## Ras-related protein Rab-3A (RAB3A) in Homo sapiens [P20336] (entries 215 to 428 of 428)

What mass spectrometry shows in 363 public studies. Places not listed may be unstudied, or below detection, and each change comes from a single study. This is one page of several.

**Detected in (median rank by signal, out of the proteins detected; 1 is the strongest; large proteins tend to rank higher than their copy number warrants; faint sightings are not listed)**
liver metastasis  #4600 of 7000 (1 study)
KM12SM cells  #4500 of 6700 (1 study)
colorectal tumor  #5500 of 10000 (1 study)
KM12C cells  #4600 of 6800 (1 study)
gastric cancer cell lines  #4900 of 7500 (1 study)
U2OS cells  #4800 of 7400 (1 study)
pancreatic tumor  #4900 of 7600 (1 study)
iPSC-derived retinal pigment epithelium  #5000 of 7600 (1 study)
HEK293 Flp-In cells  #5300 of 8400 (1 study)
D283 Med cells  #5800 of 9600 (1 study)
T-REx-293 cells  #5800 of 8900 (1 study)
SU.86.86 cells  #5400 of 7900 (1 study)
A431 cells  #5400 of 7900 (1 study)
cultured cancer cells  #5600 of 8300 (1 study)
SK-MEL-28 cells  #6600 of 11000 (1 study)
NCI-H929 cells  #5900 of 8500 (1 study)
PSN1 cells  #6200 of 8900 (1 study)
SNU-C5 cells (Homo sapiens with Escherichia coli)  #6300 of 9100 (1 study)
LS180 cells  #7400 of 11000 (1 study)

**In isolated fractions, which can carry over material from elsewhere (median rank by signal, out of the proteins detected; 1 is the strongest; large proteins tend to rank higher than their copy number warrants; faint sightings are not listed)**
brain, extracellular vesicles  #130 of 2400 (2 studies, 84 to 170)
cerebral cortex, sarkosyl-insoluble fraction  #130 of 1800 (1 study)
frontal cortex, extracellular matrix  #97 of 900 (1 study)
frontal cortex, sarkosyl-insoluble fraction  #160 of 2100 (1 study)
cerebral cortex, synaptoneurosomes  #290 of 5400 (1 study)
substantia nigra, neuromelanin granules  #180 of 1800 (1 study)
Brodmann area 39 cortex, sarkosyl-insoluble fraction  #150 of 1200 (1 study)
middle frontal gyrus, membranes  #180 of 1700 (1 study)
MRC-5 cells, membranes  #130 of 870 (1 study)
brain, total lysate  #140 of 1100 (1 study)
brain, sarkosyl-insoluble fraction  #240 of 2500 (1 study)
angular gyrus, sarkosyl-insoluble fraction  #420 of 7500 (1 study)
cerebral cortex, microvessels  #390 of 6100 (1 study)
angular gyrus, Sarkosyl-soluble fraction  #340 of 4000 (1 study)
subventricular zone, extracellular matrix  #140 of 700 (1 study)
NCCIT cells, membranes  #330 of 3400 (1 study)
retina, lysis buffer extract  #380 of 4400 (1 study)
cerebral cortex, synaptosomes  #170 of 840 (1 study)
retina, RIPA buffer extract  #400 of 4600 (1 study)
prefrontal cortex, large extracellular vesicles  #210 of 1100 (1 study)
white matter, extracellular vesicles  #400 of 3500 (1 study)
fetal cortex cerebroids, insoluble extracellular matrix fraction  #340 of 2500 (1 study)
substantia nigra pars compacta, neuromelanin granules  #240 of 1200 (1 study)
retina, extracellular vesicles  #260 of 1300 (1 study)
frontal cortex, high-speed pellet  #240 of 1100 (1 study)
NB-EBC1 cells, plasma membrane  #530 of 5000 (1 study)
substantia nigra, synaptosomes  #250 of 1100 (1 study)
caudate nucleus, extracellular vesicles  #230 of 840 (1 study)
HEK293T cells, REEP5-positive ER membrane vesicles  #490 of 3700 (1 study)
H69AR cells, membranes  #240 of 830 (1 study)
hippocampus, lysis buffer extract  #540 of 4300 (1 study)
spinal cord, synaptoneurosomes  #620 of 5500 (1 study)
NBL-S cells, plasma membrane  #590 of 4800 (1 study)
frontal cortex, aggregate-depleted supernatant  #330 of 1500 (1 study)
neuroblastoma xenograft, plasma membrane  #570 of 4300 (1 study)
iPSC-derived motor neurons, synaptosomes  #520 of 3300 (1 study)
IMR-5 cells, plasma membrane  #610 of 4500 (1 study)
brain, extracellular matrix  #340 of 1200 (1 study)
HEK293T cells, SEC61b-positive ER membrane vesicles  #420 of 1700 (1 study)
NGP cells, plasma membrane  #770 of 5500 (1 study)
amniotic fluid, extracellular vesicles  #610 of 3400 (1 study)
A549 cells, late endosomes (Homo sapiens with Influenza A virus)  #1000 of 7200 (1 study)
HEK293T cells, lysosomes  #630 of 2700 (1 study)
foreskin fibroblasts, cytoplasm  #1000 of 5900 (1 study)
P493-6 cells, membranes  #710 of 2700 (1 study)
hippocampus, RIPA buffer extract  #940 of 4200 (1 study)
fetal cortex cerebroids, soluble ECM fraction  #780 of 2800 (1 study)
SK-N-BE(2)-C cells, plasma membrane  #1100 of 4900 (1 study)
fetal cortex cerebroids, cellular CHAPS-soluble fraction  #810 of 2700 (1 study)
brain white matter, myelin  #1100 of 4600 (1 study)
SH-SY5Y cells, plasma membrane  #1200 of 4600 (1 study)
A549 cells, early endosomes (Homo sapiens with Influenza A virus)  #1600 of 7400 (1 study)
HEK293T cells, microsomes  #1700 of 6400 (1 study)

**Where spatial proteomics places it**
plasma membrane  U2OS cells, fibroblasts
cytoplasm  MRC-5 cells, fibroblasts
endoplasmic reticulum (UniProt gives cytoplasm and cytosol)  A549 cells

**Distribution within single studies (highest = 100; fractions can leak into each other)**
prostate cancer cell lines 100, breast cancer cell lines 63, endometrium cancer cell lines 61, skin cancer cell lines 56, down to kidney cancer cell lines 22
SK-BR-3 cells 100, LCC2 cells 97, HCC1954 cells 77, HCC1187 cells 76, down to HCC1569 cells 52
MDA-MB-157 cells 100, HCC1419 cells 98, MCF7 cells 73, SUM149PT cells 45, down to HCC38 cells 30
HCC2157 cells 100, MDA-MB-453 cells 89, HCC1599 cells 65, SUM185PE cells 59, down to BT-549 cells 39
cortical neurons 100, induced pluripotent stem cells 7, neural progenitor cells 4
foreskin fibroblasts 100, embryonic stem cells 29, embryoid bodies 19
SK-MEL-1 cells 100, SH-4 cells 84, G-361 cells 64, RPMI-7951 cells 62, down to A375 cells 32
MN-60 cells 100, A3 cells 98, NALM-6 cells 96, REH cells 95, down to HPB-ALL cells 31
TT cells 100, COR-L24 cells 78, KYSE-270 cells 34, SU.86.86 cells 10
spinal cord 100, cerebellar white matter 82, subplate 82, striatum 47, down to lateral ganglionic eminence 16
fractions of trophectoderm stem cells: extracellular vesicles 100, nanovesicles 92, whole 43
BLM cells 100, Jurkat cells 20, A431 cells 16, LPS141 cells 16, down to K562 cells 3
ES-2 cells 100, SK-OV-3 cells 29, IGROV1 cells 27, CaOV3 cells 23, down to A2780 cells 7
fractions of HEK293T cells: REEP5-positive ER membrane vesicles 100, microsomes 26, whole 10
fractions of HEK293T cells: SEC61b-positive ER membrane vesicles 100, microsomes 46, whole 25

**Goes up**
human 22Rv1 prostate cancer cells vs human RWPE-1 benign prostate epithelial cells; 22Rv1 prostate cancer cells vs benign RWPE-1 cells, both in MEM: 3.3× (n=3)
extracellular vesicles isolated from human amniotic fluid; term vs second trimester gestation: 2.3× (n=6)
human cerebral organoids derived from stem cells; day 43 vs day 0 of differentiation: 1.4× (n=4)
human cerebral organoids derived from stem cells; day 70 vs day 0 of differentiation: 2.2× (n=4)
human cerebral organoids derived from stem cells; day 120 vs day 0 of differentiation: 2.2× (n=4)
cortical neurons differentiated from human induced pluripotent stem cells vs neural progenitor cells differentiated from human induced pluripotent stem cells; neurons vs neural progenitor cells: 20× (n=6)
CT5-3hTERT cancer-associated fibroblast spheroids; everolimus vs DMSO: 1.9× (n=3)
human neural stem cells differentiated in culture for 14 days vs human neural stem cells in culture; 14 days of differentiation (PBS) vs undifferentiated: 12× (n=3)
human EW-3 Ewing sarcoma cells with doxycycline-inducible EWSR1-ERG shRNA; doxycycline-induced EWSR1-ERG knockdown vs untreated: 1.7× (n=3)
patient-derived GNS166 glioma stem cells cultured as adherent neural stem cell cultures; 5 µM FRB44 vs untreated: 3.8× (n=4)
patient-derived GNS166 glioma stem cells cultured as adherent neural stem cell cultures; 5 µM FRB56 vs untreated: 4.6× (n=4)
mitoplasts from human HEK293 cells; ATPAF1, ATPAF2 and FMC1 triple knockout vs wild type: 2× (n=2)
human HEK293T cells; chronic heat stress 39 °C for 4 days vs 37 °C, Hsp90β knockout: 1.9× (n=3)
human HEK293T cells; miR-34a vs negative control siRNA: 1.3× (n=5)
human HEK293T cells; abasic-modified miR-34a vs negative control siRNA: 1.4× (n=5)
human HMC3 microglial cells; Torin2 (24 h) vs DMSO: 1.8× (n=3)
human IMR-32 neuroblastoma cells stably transduced with shRNA lentivirus; PHLDA1 silencing vs control shRNA: 2.6× (n=5)
proliferative early-passage human IMR90 lung fibroblasts; Inflachromene (5 days) vs untreated: 3.3× (n=3)
human hiPSC-derived Ngn2-induced neurons vs human hiPSCs; Ngn2-induced neurons (18 days) vs hiPSCs: 7.7× (n=2)
H9 human embryonic stem cells differentiating into induced neurons by NGN2 induction; day 1 vs day 0 of neuronal differentiation: 1.7× (n=2)
H9 human embryonic stem cells differentiating into induced neurons by NGN2 induction; day 2 vs day 0 of neuronal differentiation: 2.2× (n=2)
H9 human embryonic stem cells differentiating into induced neurons by NGN2 induction; day 4 vs day 0 of neuronal differentiation: 1.5× (n=2)
H9 human embryonic stem cells differentiating into induced neurons by NGN2 induction; day 6 vs day 0 of neuronal differentiation: 1.9× (n=2); this study has 4 more such comparisons
human iPSC-derived NGN2-induced glial-free excitatory neurons (igNeurons) differentiated from iPSCs; 9 days of differentiation vs undifferentiated iPSCs: 15× (n=3)
human iPSC-derived NGN2-induced glial-free excitatory neurons (igNeurons) differentiated from iPSCs; day 15 vs day 9 of differentiation: 1.7× (n=3)
human iPSC-derived NGN2-induced glial-free excitatory neurons (igNeurons) differentiated from iPSCs; day 40 neurons vs undifferentiated iPSCs: 27× (n=3)
human iPSC-derived cells carrying doxycycline-inducible NGN2, cultured feeder-free; day 7 of neuronal induction vs undifferentiated iPSCs: 41× (n=3)
human iPSC-derived cells carrying doxycycline-inducible NGN2, cultured feeder-free; day 14 of neuronal induction vs undifferentiated iPSCs: 71× (n=3)
human induced pluripotent stem cells 201B7 vs human dermal fibroblasts HDF1388 in culture; iPSC 201B7 vs parental dermal fibroblasts: quantified only in iPSC (n=3)
human iPSC-derived cardiomyocytes; day 60 vs day 5 of maturation, wild type: 5.1× (n=3)
human KOLF2.1J iPSCs differentiated into neurons in culture; day 3 of neuronal differentiation vs undifferentiated iPSCs: 1.5× (n=5)
human KOLF2.1J iPSCs differentiated into neurons in culture; day 7 of neuronal differentiation vs undifferentiated iPSCs: 8.2× (n=5)
human KOLF2.1J iPSCs differentiated into neurons in culture; day 10 of neuronal differentiation vs undifferentiated iPSCs: 14× (n=5)
human KOLF2.1J iPSCs differentiated into neurons in culture; day 14 of neuronal differentiation vs undifferentiated iPSCs: 18× (n=5); this study has 2 more such comparisons
human NGN3-inducible iPSC-derived neurons (NGN3m line) differentiated in culture; day 5 vs day 3 of doxycycline-induced NGN3 differentiation: 2.7× (n=3)
human Ff-I01 iPSCs differentiated into hepatocyte-like cells in 2D culture; day 13 of differentiation vs day 0 iPSCs: 1.3× (n=3)
human Ff-I01 iPSCs differentiated into hepatocyte-like cells in 2D culture; day 17 of differentiation vs day 0 iPSCs: 3× (n=2)
human Ff-I01 iPSCs differentiated into hepatocyte-like cells in 2D culture; day 21 of differentiation vs day 0 iPSCs: 2.9× (n=3)
human LNCaP prostate cancer cells vs human RWPE-1 benign prostate epithelial cells; LNCaP prostate cancer cells vs benign RWPE-1 cells, both in MEM: 6.9× (n=3)
human LNCaP cells grown in charcoal-stripped serum medium; 10 nM R1881 vs ethanol vehicle: 1.5× (n=3)
human LUHMES cells differentiated towards neurons in culture; day 15 of differentiation vs day 0, wild type: 16× (n=3)
human MDA-MB-231 triple-negative breast cancer cells; cisplatin-resistant vs cisplatin-sensitive: 1.7× (n=3)
human MHH-ES-1 Ewing sarcoma cells with doxycycline-inducible EWSR1-FLI1 shRNA; doxycycline-induced EWSR1-FLI1 knockdown vs untreated: 1.9× (n=3)
human iPSC-derived patterned motor neurons; differentiation time point 10 vs time point 1: 4.6× (n=2)
iPSC-derived neural stem cells from human donors; 3D neurosphere culture vs 2D monolayer culture: 2.2× (n=5)
human PC3 prostate cancer cells vs human RWPE-1 benign prostate epithelial cells; PC3 prostate cancer cells vs benign RWPE-1 cells, both in MEM: 2.2× (n=3)
human PSN1 pancreatic cancer cells; JNJ-64619178 plus indisulam (96 h) vs DMSO: 1.6× (n=8)
human ReNcell neural stem cells differentiated into neurons; day 3 vs day 0 of neuronal induction, 2D culture: 1.8× (n=2)
human ReNcell neural stem cells differentiated into neurons; day 8 vs day 0 of neuronal induction, 2D culture: 2× (n=2)
human ReNcell neural stem cells differentiated into neurons; day 18 vs day 0 of neuronal induction, 2D culture: 2.4× (n=2)
human ReNcell neural stem cells differentiated into neurons; day 18 vs day 0 of neuronal induction, 3D culture: 1.6× (n=2)
human SH-SY5Y neuroblastoma cells; differentiated vs undifferentiated, wild type: 2.3× (n=3)
human SH-SY5Y neuroblastoma cells; FT671 vs DMSO, undifferentiated: 2.5× (n=3)
human SH-SY5Y neuroblastoma cells; retinoic acid in 10% FBS for 6 days vs undifferentiated: 1.7× (n=3)
human SH-SY5Y neuroblastoma cells; retinoic acid then retinoic acid plus TPA in 10% FBS for 6 days vs undifferentiated: 1.6× (n=3)
human SH-SY5Y neuroblastoma cells; retinoic acid in 3% FBS for 6 days vs undifferentiated: 1.8× (n=3)
human SH-SY5Y neuroblastoma cells; retinoic acid then retinoic acid plus TPA in 3% FBS for 6 days vs undifferentiated: 1.5× (n=3)
human SK-N-BE2 neuroblastoma cells expressing Cas9; MPP8 knockout vs non-targeting control: quantified only in MPP8 knockout (n=3)
in vitro stimulated primary human T cells; chronic vs acute stimulation at day 8: 15× (n=3)
intact dorsal forebrain-enriched telencephalic organoids grown from human H9 embryonic stem cells; day 60 vs day 40: 1.6× (n=3)
intact dorsal forebrain-enriched telencephalic organoids grown from human H9 embryonic stem cells; day 90 vs day 60: 1.4× (n=3)

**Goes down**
migrasomes purified from human 786-O renal carcinoma cells; ITM2B knockdown vs control: 2× (n=3)
human A375 melanoma cells; CR-1-31-B (10 nM, 36 h) vs DMSO: 2× (n=4)
BRAF-inhibitor-resistant human A375R melanoma cells selected with PLX4032; CR-1-31-B (10 nM, 36 h) vs DMSO: 1.9× (n=4)
surgically resected breast tissue from patients with triple-negative breast cancer; triple-negative breast tumor vs matched adjacent non-tumor tissue: 2.5× (n=9)
brain microvessels isolated from post-mortem human cortex; development group (neonates and infants) vs children and adults: 3.7× (n=10)
human CHLA-10 Ewing sarcoma cells with doxycycline-inducible EWSR1-FLI1 shRNA; doxycycline-induced EWSR1-FLI1 knockdown vs untreated: 1.5× (n=3)
cultured human cells (FamB set); Torin vs DMSO: 1.3× (n=4)
embryoid bodies differentiated from human hi12 iPSCs vs human hi12 induced pluripotent stem cells; embryoid bodies vs iPSCs: 2× (n=3)
embryoid bodies differentiated from human HS980 embryonic stem cells vs human HS980 embryonic stem cells; embryoid body differentiation vs undifferentiated stem cells: 1.6× (n=3)
human EW-7 Ewing sarcoma cells with doxycycline-inducible EWSR1-FLI1 shRNA; doxycycline-induced EWSR1-FLI1 knockdown vs untreated: 1.6× (n=3)
human GSC456 glioblastoma stem cells; YRDC knockdown vs control knockdown, both in high threonine medium: 1.5× (n=4)
human HCT116 cells with auxin-inducible degron-tagged UPF1; auxin-induced UPF1 depletion (24 h) vs DMSO: 1.5× (n=4)
human FreeStyle 293-F (HEK293) suspension cells; AAV5 triple transfection (72 h) vs mock transfection: 2× (n=3)
human HEK293T cells; chronic heat stress 39 °C for 1 day vs 37 °C, wild type: 1.7× (n=3)
proliferative early-passage human IMR90 lung fibroblasts; serum starvation (0.01% FBS, 1 day) vs complete medium: 1.5× (n=3)
day-12 induced neurons derived from human H9 embryonic stem cells; Torin vs untreated, in quintuple ER-phagy receptor knockout: 1.3× (n=3)
human iPSC-derived endothelial cells vs human induced pluripotent stem cells; iPSC-derived endothelial cells (day 21) vs undifferentiated iPSCs: 4.5× (n=3)
human induced pluripotent stem cells differentiated into keratinocytes in culture; day 17 of differentiation vs day 0: 1.7× (n=5)
human induced pluripotent stem cells differentiated into keratinocytes in culture; passage 0 vs day 17 of differentiation: 1.9× (n=5)
human K029A melanoma cells; chronic BRAF-inhibitor resistant vs parental, both DMSO-treated: 2.7× (n=3)
membrane proteins from human lung adenocarcinoma cell lines; CL1-5 cell line vs CL1-0 cell line: 2× (n=3)
human NCI-H1944 lung adenocarcinoma cells; IFN-γ (48 h) vs no IFN-γ, both with negative control siRNA: 1.4× (n=3)
human NCI-H1944 lung adenocarcinoma cells; IFN-γ (48 h) vs no IFN-γ, both with PTP4A1 siRNA: 1.4× (n=3)
neurons differentiated from human pluripotent stem cells; fragile X syndrome vs control: 1.5× (n=4)
human POE Ewing sarcoma cells with doxycycline-inducible EWSR1-FLI1 shRNA; doxycycline-induced EWSR1-FLI1 knockdown vs untreated: 1.5× (n=3)
human SH-SY5Y neuroblastoma cells; retinoic acid (7 days) vs vehicle: quantified only in vehicle 7 d (n=3)
human SKOV3-IP1 ovarian cancer cells; 500 nM decitabine vs untreated: 3.5× (n=3)
human pluripotent stem cells differentiating into cerebral organoids; 4 days vs 0 min of differentiation: 1.4× (n=4)
human pluripotent stem cells differentiating into cerebral organoids; 8 days vs 0 min of differentiation: 1.4× (n=4)
human SW1222 colorectal cancer cells; acidic pH 6.4 vs pH 7.4, both in hypoxia: 1.6× (n=3)
human SW620 colorectal adenocarcinoma cells vs human SW480 colorectal adenocarcinoma cells; SW620 vs SW480 cells: 1.7× (n=3)
human UM-Chor1 chordoma cells expressing Cas9; TBXT-inhibiting DARPin D4 vs control DARPin E3_5, both with non-targeting sgRNA: 1.6× (n=3)
human UM-Chor1 chordoma cells expressing Cas9; TBXT-inhibiting DARPin D4 vs control DARPin E3_5, both with IGFBP3 knockout: 1.6× (n=3)
urothelial bladder cancer tissue from patients; stage T1 grade 2-3 vs stage Ta grade 1 tumours: 5.8× (n=6)
urothelial bladder cancer tissue from patients; stage T2-T3 grade 3 vs stage Ta grade 1 tumours: 7.4× (n=6)
human WERI-RB1 retinoblastoma cells; etoposide-resistant WERI-ETOR vs parental WERI-RB1: 1.9× (n=5)

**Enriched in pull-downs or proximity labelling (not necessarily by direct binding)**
streptavidin pull-downs of cell-surface proximity-labelled human MEL562 melanoma cells; TLR7 probe vs IgG control: 6.6× (n=3)

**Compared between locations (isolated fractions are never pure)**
Homo sapiens A549 cells; late vs early endosomes, infected without amphotericin B: 1.8× higher (n=3)
extracellular vesicles isolated by density gradient from postmortem brain tissue of individuals with Alzheimer's disease; density fraction 4 (endo-lysosomal-enriched EVs) vs fraction 1 (plasma membrane-enriched EVs): 1.6× lower (n=8)
extracellular vesicles isolated by density gradient from postmortem brain tissue of individuals with Alzheimer's disease; density fraction 7 (mitochondria-enriched EVs) vs fraction 4 (endo-lysosomal-enriched EVs): 1.8× lower (n=8)
extracellular vesicles isolated by density gradient from postmortem brain tissue of individuals with Alzheimer's disease; density fraction 8 vs fraction 1: 1.7× lower (n=5)
cortical brain tissue of healthy adult humans; isolated cerebral vessels vs bulk cortical tissue: 1.6× lower (n=4)
Homo sapiens; cultured fibroblasts vs cultured keratinocytes: 3.7× higher (n=5)
Homo sapiens; foreskin fibroblasts vs HS980 embryonic stem cells: 3.3× higher (n=3)
Homo sapiens foreskin fibroblasts; nuclear vs cytoplasmic fraction, mock-infected: 3.4× lower (n=3)
Homo sapiens; immortalized HCMEC/D3 cells vs primary HBMVEC: 1.7× higher (n=3)
Homo sapiens HEK293F cells; nuclear fraction vs cytoplasmic fraction: quantified only in cytoplasm input (n=4)
human HEK293T cells expressing cleavable epitope-tagged REEP5; microsomes vs cell lysate: 2.3× higher (n=3)
human HEK293T cells expressing cleavable epitope-tagged SEC61b; microsomes vs cell lysate: 1.8× higher (n=3)
Homo sapiens; hiPS cells vs HEK293 cells, both carrying inducible KRAB-dCas9: 5.5× higher (n=3)
Homo sapiens iPSC-derived cortical neurons; neurites vs somata, wild-type ZNF804A: 2.5× higher (n=5)
Homo sapiens; KURAMOCHI vs NIHOVCAR3 cells: 2.3× lower (n=6)
Homo sapiens; KURAMOCHI vs CAOV3 cells: 3.1× lower (n=6)
Homo sapiens; MCF-7 vs HEK293 cells: 4.1× higher (n=3)
Homo sapiens; hSYN1::dTomato+ neurons vs SOX2::EGFP+ progenitors at day 40: 4.7× higher (n=3)
Homo sapiens; hSYN1::dTomato+ neurons vs SOX2::EGFP+ progenitors at day 60: 3× higher (n=3)
Homo sapiens; hSYN1::dTomato+ neurons vs SOX2::EGFP+ progenitors at day 90: 2× higher (n=3)
Homo sapiens; hSYN1::dTomato+ neurons vs SOX2::EGFP+ progenitors at day 120: 2.1× higher (n=3)
Homo sapiens; islets vs exocrine tissue, non-pregnant: 9.5× higher (n=6)
Homo sapiens; skull vs vertebra: 1.6× lower (n=15)
formalin-fixed paraffin-embedded mid-gestation human fetal brain tissue (14-16 gestational weeks); spinal cord vs cerebral cortex: 2.4× higher (n=6)
Homo sapiens trophectoderm stem cells; extracellular vesicles vs whole cell lysate: 2.4× higher (n=6)
laser-microdissected formalin-fixed post-mortem human brain tissue; white matter vs cortex in control brain: 8.6× lower (n=3)